**TG 15:0_18:1_22:5**

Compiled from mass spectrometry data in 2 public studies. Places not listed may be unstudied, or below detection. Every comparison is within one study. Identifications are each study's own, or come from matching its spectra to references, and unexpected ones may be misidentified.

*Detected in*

* Angus cells (Canis lupus familiaris) | 1 study
* C2 cells (Canis lupus familiaris) | 1 study
* CMT27 cells (Canis lupus familiaris) | 1 study
* bone marrow-derived macrophages (Mus musculus) | 1 study

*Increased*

* bone marrow-derived macrophages from mice; LPS plus IFNγ vs untreated: 8.6x (n=4)